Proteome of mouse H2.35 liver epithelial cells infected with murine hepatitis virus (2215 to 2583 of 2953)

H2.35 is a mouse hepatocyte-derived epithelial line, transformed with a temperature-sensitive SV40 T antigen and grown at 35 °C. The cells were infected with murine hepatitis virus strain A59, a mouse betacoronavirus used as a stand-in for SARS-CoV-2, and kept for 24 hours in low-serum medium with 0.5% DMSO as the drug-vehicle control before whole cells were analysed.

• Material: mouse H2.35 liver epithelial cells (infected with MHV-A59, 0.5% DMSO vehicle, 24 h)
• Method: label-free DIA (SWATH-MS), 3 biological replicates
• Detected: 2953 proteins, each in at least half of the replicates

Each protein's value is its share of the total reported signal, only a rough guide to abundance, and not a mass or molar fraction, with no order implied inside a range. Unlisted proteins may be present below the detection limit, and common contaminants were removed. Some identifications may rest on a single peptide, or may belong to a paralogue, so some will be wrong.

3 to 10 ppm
• Abcb10, ATP-binding cassette sub-family B member 10, mitochondrial
• Abcb8, Mitochondrial potassium channel ATP-binding subunit
• Abcc1, Multidrug resistance-associated protein 1
• Acox1, Peroxisomal acyl-coenzyme A oxidase 1
• Adar, Double-stranded RNA-specific adenosine deaminase
• Add2, Beta-adducin
• Agpat2, 1-acyl-sn-glycerol-3-phosphate acyltransferase beta
• Aida, Axin interactor, dorsalization-associated protein
• Aifm2, Ferroptosis suppressor protein 1
• Akr1c12, Aldo-keto reductase a
• Aldh1a1, Aldehyde dehydrogenase 1A1
• Alg2, Alpha-1,3/1,6-mannosyltransferase ALG2
• Amfr, E3 ubiquitin-protein ligase AMFR
• Anapc4, Anaphase-promoting complex subunit 4
• Ap1ar, AP1AR
• Appl1, DCC-interacting protein 13-alpha
• Arfgef1, Brefeldin A-inhibited guanine nucleotide-exchange protein 1
• Arhgap10, Rho GTPase-activating protein 10
• Arl6, ADP-ribosylation factor-like protein 6
• Arl6ip6, ADP-ribosylation factor-like protein 6-interacting protein 6
• Armc6, Armadillo repeat-containing protein 6
• Armh3, Armadillo-like helical domain-containing protein 3
• Armt1, Damage-control phosphatase ARMT1
• Aspscr1, Tether containing UBX domain for GLUT4
• Asrgl1, Isoaspartyl peptidase/L-asparaginase
• Atn1, Atrophin-1
• Atp6ap2, Renin receptor
• Atp6v0a2, V-type proton ATPase 116 kDa subunit a 2
• Atxn2l, Ataxin-2-like protein
• Atxn7l3b, Ataxin-7-like protein 3B
• Avl9, Late secretory pathway protein AVL9 homolog
• B3glct, Beta-1,3-glucosyltransferase
• Babam2, BRISC and BRCA1-A complex member 2
• Bak1, Bcl-2 homologous antagonist/killer
• Bcl10, B-cell lymphoma/leukemia 10
• Bclaf1, Bcl-2-associated transcription factor 1
• Bcs1l, Mitochondrial chaperone BCS1
• Bicd2, Protein bicaudal D homolog 2
• Blmh, Bleomycin hydrolase
• Bloc1s3, Biogenesis of lysosome-related organelles complex 1 subunit 3
• Bloc1s5, Biogenesis of lysosome-related organelles complex 1 subunit 5
• Bmp2k, BMP-2-inducible protein kinase
• Brd2, Bromodomain-containing protein 2
• Bsdc1, BSD domain-containing protein 1
• Bst2, Bone marrow stromal antigen 2
• Capn5, Calpain-5
• Casc3, Protein CASC3
• Cbx8, Chromobox protein homolog 8
• Ccdc134, Coiled-coil domain-containing protein 134
• Ccdc90b, Coiled-coil domain-containing protein 90B, mitochondrial
• Ccn1, CCN family member 1
• Cdc16, Cell division cycle protein 16 homolog
• Cdk12, Cyclin-dependent kinase 12
• Cenpc, Centromere protein C
• Chd1l, Chromodomain-helicase-DNA-binding protein 1-like
• Ckap2, Cytoskeleton-associated protein 2
• Clp1, Polyribonucleotide 5'-hydroxyl-kinase Clp1
• Cnot11, CCR4-NOT transcription complex subunit 11
• Cnpy4, Protein canopy homolog 4
• Cog1, Conserved oligomeric Golgi complex subunit 1
• Cog3, Conserved oligomeric Golgi complex subunit 3
• Commd7, COMM domain-containing protein 7
• Cops7a, COP9 signalosome complex subunit 7a
• Cox20, Cytochrome c oxidase assembly protein COX20, mitochondrial
• Creld1, Protein disulfide isomerase Creld1
• Csde1, Cold shock domain-containing protein E1
• Csnk1e, Casein kinase I isoform epsilon
• Ctps2, CTP synthase 2
• Ctsl, Procathepsin L
• Ctu1, Cytoplasmic tRNA 2-thiolation protein 1
• Cyp2s1, Cytochrome P450 2S1
• Cyrib, CYFIP-related Rac1 interactor B
• D17h6s53e, Uncharacterized protein C6orf47 homolog
• Ddrgk1, DDRGK domain-containing protein 1
• Dffa, DNA fragmentation factor subunit alpha
• Dgat1, Diacylglycerol O-acyltransferase 1
• Dhps, Deoxyhypusine synthase
• Dip2b, Disco-interacting protein 2 homolog B
• Dis3l2, DIS3-like exonuclease 2
• Dnajc24, DnaJ homolog subfamily C member 24
• Dok1, Docking protein 1
• Dpm3, Dolichol-phosphate mannosyltransferase subunit 3
• Dsn1, Kinetochore-associated protein DSN1 homolog
• Ehbp1, EH domain-binding protein 1
• Elmo1, Engulfment and cell motility protein 1
• Eloa, Elongin-A
• Endod1, Endonuclease domain-containing 1 protein
• Epn1, Epsin-1
• Epn3, Epsin-3
• Erbb2, Receptor tyrosine-protein kinase erbB-2
• Ergic2, Endoplasmic reticulum-Golgi intermediate compartment protein 2
• Erlin2, Erlin-2
• Exosc2, Exosome complex component RRP4
• Exosc3, Exosome complex component RRP40
• Fam20b, Glycosaminoglycan xylosylkinase
• Fbln2, Fibulin-2
• Fbxo4, F-box only protein 4
• Fhip2a, FHF complex subunit HOOK interacting protein 2A
• Fosl2, Fos-related antigen 2
• Fth1, Ferritin heavy chain
• Fto, Alpha-ketoglutarate-dependent dioxygenase FTO
• Gabarapl2, Gamma-aminobutyric acid receptor-associated protein-like 2
• Gemin2, Gem-associated protein 2
• Get4, Golgi to ER traffic protein 4 homolog
• Ggcx, Vitamin K-dependent gamma-carboxylase
• Gins3, DNA replication complex GINS protein PSF3
• Gle1, mRNA export factor GLE1
• Glipr2, Golgi-associated plant pathogenesis-related protein 1
• Gm50478, Predicted gene, 50478
• Gnb1, Guanine nucleotide-binding protein G(I)/G(S)/G(T) subunit beta-1
• Gpatch8, G patch domain-containing protein 8
• Gpc1, Glypican-1
• Grb7, Growth factor receptor-bound protein 7
• Haus2, HAUS augmin-like complex subunit 2
• Haus3, HAUS augmin-like complex subunit 3
• Haus7, HAUS augmin-like complex subunit 7
• Hikeshi, Protein Hikeshi
• Hspbp1, Hsp70-binding protein 1
• Hspg2, Basement membrane-specific heparan sulfate proteoglycan core protein
• Imp4, U3 small nucleolar ribonucleoprotein protein IMP4
• Inppl1, Phosphatidylinositol 3,4,5-trisphosphate 5-phosphatase 2
• Ints2, Integrator complex subunit 2
• Iqcb1, IQ calmodulin-binding motif-containing protein 1
• Isy1, Pre-mRNA-splicing factor ISY1 homolog
• Jun, Transcription factor Jun
• Jund, Transcription factor JunD
• Kdelr3, ER lumen protein-retaining receptor 3
• Kif15, Kinesin-like protein KIF15
• Kif20b, Kinesin-like protein KIF20B
• Kif23, Kinesin-like protein KIF23
• Kifbp, KIF-binding protein
• Kpna1, Importin subunit alpha-5
• Kyat3, Kynurenine--oxoglutarate transaminase 3
• Limd2, LIM domain-containing protein 2
• Llph, Protein LLP homolog
• Lmbrd2, G-protein coupled receptor-associated protein LMBRD2
• Lonp2, Lon protease homolog 2, peroxisomal
• Lpcat1, Lysophosphatidylcholine acyltransferase 1
• LRWD1, Leucine-rich repeat and WD repeat-containing protein 1
• Ltv1, Protein LTV1 homolog
• Macrod1, ADP-ribose glycohydrolase MACROD1
• Man1a2, Mannosyl-oligosaccharide 1,2-alpha-mannosidase IB
• Man1b1, Endoplasmic reticulum mannosyl-oligosaccharide 1,2-alpha-mannosidase
• Man2b2, Epididymis-specific alpha-mannosidase
• Map2k4, Dual specificity mitogen-activated protein kinase kinase 4
• Map3k20, Mitogen-activated protein kinase kinase kinase 20
• Mboat7, Membrane-bound acylglycerophosphatidylinositol O-acyltransferase MBOAT7
• Med27, Mediator of RNA polymerase II transcription subunit 27
• Med30, Mediator of RNA polymerase II transcription subunit 30
• Mindy1, Ubiquitin carboxyl-terminal hydrolase MINDY-1
• Minpp1, Multiple inositol polyphosphate phosphatase 1
• Mkln1, Muskelin
• Mkrn2, E3 ubiquitin-protein ligase makorin-2
• Mlh1, DNA mismatch repair protein Mlh1
• Mmtag2, Multiple myeloma tumor-associated protein 2 homolog
• Mnat1, CDK-activating kinase assembly factor MAT1
• Mnd1, Meiotic nuclear division protein 1 homolog
• Morc3, MORC family CW-type zinc finger protein 3
• Mrpl13, Large ribosomal subunit protein uL13m
• Mrpl32, Large ribosomal subunit protein bL32m
• Mrpl9, Large ribosomal subunit protein bL9m
• Mrps18c, Small ribosomal subunit protein bS18m
• Mtr, Methionine synthase
• Mtrf1l, Peptide chain release factor 1-like, mitochondrial
• Naa16, N-alpha-acetyltransferase 16, NatA auxiliary subunit
• Naprt, Nicotinate phosphoribosyltransferase
• Nbeal1, Neurobeachin-like 1
• Ncdn, Neurochondrin
• Ndufaf7, Protein arginine methyltransferase NDUFAF7, mitochondrial
• Nfatc2ip, NFATC2-interacting protein
• Nfyc, Nuclear transcription factor Y subunit gamma
• Nit2, Omega-amidase NIT2
• Nkap, NF-kappa-B-activating protein
• Nle1, Notchless protein homolog 1
• Nob1, RNA-binding protein NOB1
• Nol7, U3 small nucleolar RNA-associated protein NOL7
• Nop53, Ribosome biogenesis protein NOP53
• Nosip, Nitric oxide synthase-interacting protein
• Npc1, NPC intracellular cholesterol transporter 1
• Nsmce3, Non-structural maintenance of chromosomes element 3 homolog
• Nsun4, 5-cytosine rRNA methyltransferase NSUN4
• Nt5c3b, 7-methylguanosine phosphate-specific 5'-nucleotidase
• Ntmt1, N-terminal Xaa-Pro-Lys N-methyltransferase 1
• Nudt9, ADP-ribose pyrophosphatase, mitochondrial
• Nusap1, Nucleolar and spindle-associated protein 1
• Odr4, Protein odr-4 homolog
• Ogfod3, 2-oxoglutarate and iron-dependent oxygenase domain-containing protein 3
• Opa3, Optic atrophy 3 protein homolog
• Orc3, Origin recognition complex subunit 3
• Ormdl2, ORM1-like protein 2
• Os9, Protein OS-9
• Osgep, tRNA N6-adenosine threonylcarbamoyltransferase
• Otud7b, OTU domain-containing protein 7B
• Parp10, Protein mono-ADP-ribosyltransferase PARP10
• Parp2, Poly [ADP-ribose] polymerase 2
• Paxbp1, PAX3- and PAX7-binding protein 1
• Paxip1, PAX-interacting protein 1
• Pdcd4, Programmed cell death protein 4
• Pdzd8, PDZ domain-containing protein 8
• Pex1, Peroxisomal ATPase PEX1
• Pex16, Peroxisomal membrane protein PEX16
• Pgam5, Serine/threonine-protein phosphatase PGAM5, mitochondrial
• Pi4k2a, Phosphatidylinositol 4-kinase type 2-alpha
• Pik3r4, Phosphoinositide 3-kinase regulatory subunit 4
• Pip4k2b, Phosphatidylinositol 5-phosphate 4-kinase type-2 beta
• Plk1, Serine/threonine-protein kinase PLK1
• Plk2, Serine/threonine-protein kinase PLK2
• Pmf1, Polyamine-modulated factor 1
• Poglut2, Protein O-glucosyltransferase 2
• Poglut3, Protein O-glucosyltransferase 3
• Ppcs, Phosphopantothenate--cysteine ligase
• Ppil2, RING-type E3 ubiquitin-protein ligase PPIL2
• Ppil4, Peptidyl-prolyl cis-trans isomerase-like 4
• Ppm1a, Protein phosphatase 1A
• Ppp6r1, Serine/threonine-protein phosphatase 6 regulatory subunit 1
• Pqbp1, Polyglutamine-binding protein 1
• Prcc, Papillary Renal Cell carcinoma (Translocation-associated)
• Prkcd, Protein kinase C delta type
• Prmt5, Protein arginine N-methyltransferase 5
• Ptgr3, Prostaglandin reductase-3
• Ptp4a2, Protein tyrosine phosphatase type IVA 2
• Ptpn14, Tyrosine-protein phosphatase non-receptor type 14
• Ptrhd1, Putative peptidyl-tRNA hydrolase PTRHD1
• Q80X32, UPF0461 protein C5orf24 homolog
• Q9D937, Uncharacterized protein C11orf98 homolog
• Qrsl1, Glutamyl-tRNA(Gln) amidotransferase subunit A, mitochondrial
• Rab33b, Ras-related protein Rab-33B
• Rab3a, Ras-related protein Rab-3A
• Rabgef1, Rab5 GDP/GTP exchange factor
• Rala, Ras-related protein Ral-A
• Rap2b, Ras-related protein Rap-2b
• Rbm7, RNA-binding protein 7
• Rcn1, Reticulocalbin-1
• Rdh14, Retinol dehydrogenase 14
• Rex1bd, Required for excision 1-B domain-containing protein
• Rilpl1, RILP-like protein 1
• Ring1, E3 ubiquitin-protein ligase RING1
• Rmnd5a, E3 ubiquitin-protein ligase RMND5A
• Rnf20, E3 ubiquitin-protein ligase BRE1A
• Rpap1, RNA polymerase II-associated protein 1
• Rprd1a, Regulation of nuclear pre-mRNA domain-containing protein 1A
• Rraga, Ras-related GTP-binding protein A
• S100a16, Protein S100-A16
• Sars2, Serine--tRNA ligase, mitochondrial
• Scamp1, Secretory carrier-associated membrane protein 1
• Scarb1, Scavenger receptor class B member 1
• Scfd2, Sec1 family domain-containing protein 2
• Sde2, Splicing regulator SDE2
• Sdsl, Serine dehydratase-like
• Serbp1, SERPINE1 mRNA-binding protein 1
• Setd3, Actin-histidine N-methyltransferase
• Shcbp1, SHC SH2 domain-binding protein 1
• Sigmar1, Sigma non-opioid intracellular receptor 1
• Sipa1l3, Signal-induced proliferation-associated 1-like protein 3
• Skic2, Superkiller complex protein 2
• Skic3, Superkiller complex protein 3
• Slc7a6os, Probable RNA polymerase II nuclear localization protein SLC7A6OS
• Slx9, Ribosome biogenesis protein SLX9 homolog
• Smc6, Structural maintenance of chromosomes protein 6
• Smg8, Nonsense-mediated mRNA decay factor SMG8
• Smim20, Small integral membrane protein 20
• Smn1, Survival motor neuron protein
• Snap47, Synaptosomal-associated protein 47
• Sntb2, Beta-2-syntrophin
• Snx4, Sorting nexin-4
• Soat1, Sterol O-acyltransferase 1
• Sos1, Son of sevenless homolog 1
• Sp3, Transcription factor Sp3
• Spag9, C-Jun-amino-terminal kinase-interacting protein 4
• Spin1, Spindlin-1
• Spout1, 28S rRNA (uridine-N(3))-methyltransferase
• Sppl2a, Signal peptide peptidase-like 2A
• Spty2d1, Protein SPT2 homolog
• Sqle, Squalene monooxygenase
• Srfbp1, Serum response factor-binding protein 1
• Stap2, Signal-transducing adaptor protein 2
• Steep1, STING ER exit protein
• Stk38l, Serine/threonine-protein kinase 38-like
• Stk4, Serine/threonine-protein kinase 4
• Sumf2, Inactive C-alpha-formylglycine-generating enzyme 2
• Syne3, Nesprin-3
• Syngr1, Synaptogyrin-1
• Taf9, Transcription initiation factor TFIID subunit 9
• Taok2, Serine/threonine-protein kinase TAO2
• Tax1bp1, Tax1-binding protein 1 homolog
• Tbc1d22a, TBC1 domain family member 22A
• Tdrd3, Tudor domain-containing protein 3
• Tfb1m, Dimethyladenosine transferase 1, mitochondrial
• Thrap3, Thyroid hormone receptor-associated protein 3
• Timm29, Mitochondrial import inner membrane translocase subunit Tim29
• Timm8a1, Mitochondrial import inner membrane translocase subunit Tim8 A
• Tk1, Thymidine kinase, cytosolic
• Tmed1, Transmembrane emp24 domain-containing protein 1
• Tmem120a, Transmembrane protein 120A
• Tomm7, Mitochondrial import receptor subunit TOM7 homolog
• Tor1a, Torsin-1A
• Tox4, TOX high mobility group box family member 4
• Trappc10, Trafficking protein particle complex subunit 10
• Trappc12, Trafficking protein particle complex subunit 12
• Trim32, E3 ubiquitin-protein ligase TRIM32
• Trmt61a, tRNA (adenine(58)-N(1))-methyltransferase catalytic subunit TRMT61A
• Trmu, Mitochondrial tRNA-specific 2-thiouridylase 1
• Trub1, Pseudouridylate synthase TRUB1
• Tspan31, Tetraspanin-31
• Ttc38, Tetratricopeptide repeat protein 38
• Ttf2, Transcription termination factor 2
• Ube2g1, Ubiquitin-conjugating enzyme E2 G1
• Ube2q1, Ubiquitin-conjugating enzyme E2 Q1
• Uevld, Ubiquitin-conjugating enzyme E2 variant 3
• Unk, RING finger protein unkempt homolog
• Upf3b, UPF3 regulator of nonsense transcripts homolog B (yeast)
• Urm1, Ubiquitin-related modifier 1
• Uxs1, UDP-glucuronic acid decarboxylase 1
• Vps13c, Intermembrane lipid transfer protein VPS13C
• Vps33a, Vacuolar protein sorting-associated protein 33A
• Vps39, Vam6/Vps39-like protein
• Vps41, Vacuolar protein sorting-associated protein 41 homolog
• Wdfy1, WD repeat and FYVE domain-containing protein 1
• Wdr43, WD repeat-containing protein 43
• Wdr48, WD repeat-containing protein 48
• Wiz, Protein Wiz
• Wls, Protein wntless homolog
• Yeats4, YEATS domain-containing protein 4
• Yipf3, Protein YIPF3
• Zc3h14, Zinc finger CCCH domain-containing protein 14
• Zcrb1, Zinc finger CCHC-type and RNA-binding motif-containing protein 1
• Zdhhc5, Palmitoyltransferase ZDHHC5
• Zfyve16, Zinc finger FYVE domain-containing protein 16
• Zmat2, Zinc finger matrin-type protein 2
• Znf280c, Zinc finger protein 280C
• Znf281, Zinc finger protein 281
• Znf830, Zinc finger protein 830

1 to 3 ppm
• Abcb6, ATP-binding cassette sub-family B member 6
• Cdc42se2, CDC42 small effector protein 2
• Dhodh, Dihydroorotate dehydrogenase (quinone), mitochondrial
• Dhrs11, Dehydrogenase/reductase SDR family member 11
• Eipr1, EARP and GARP complex-interacting protein 1
• Faah, Fatty-acid amide hydrolase 1
• Fam32a, Protein FAM32A
• Fblim1, Filamin-binding LIM protein 1
• Frk, Tyrosine-protein kinase FRK
• Gmip, GEM-interacting protein
• Gtf3c4, General transcription factor 3C polypeptide 4
• Hdhd5, Haloacid dehalogenase-like hydrolase domain-containing 5
• Ints14, Integrator complex subunit 14
• Ldlrap1, Low density lipoprotein receptor adapter protein 1
• Mcts2, Malignant T-cell-amplified sequence 2
• Mfn1, Mitofusin-1
• Mis12, Protein MIS12 homolog
• Msi2, RNA-binding protein Musashi homolog 2
• Mtmr6, Phosphatidylinositol-3,5-bisphosphate 3-phosphatase MTMR6
• Nanp, N-acylneuraminate-9-phosphatase
• Nsd2, Histone-lysine N-methyltransferase NSD2
• Ostm1, Osteopetrosis-associated transmembrane protein 1
• Prkrip1, PRKR-interacting protein 1
• Rab22a, Ras-related protein Rab-22A
• Rab3d, Ras-related protein Rab-3D
• Rigi, Antiviral innate immune response receptor RIG-I
• Slc33a1, Acetyl-coenzyme A transporter 1
• Stard5, StAR-related lipid transfer protein 5
• Strn, Striatin
• Strn4, Striatin-4
• Surf2, Surfeit locus protein 2
• Tbc1d10b, TBC1 domain family member 10B
• Thtpa, Thiamine-triphosphatase
• Traf2, TNF receptor-associated factor 2
• Tspo, Translocator protein
• Ythdf2, YTH domain-containing family protein 2
• Yy1, Transcriptional repressor protein YY1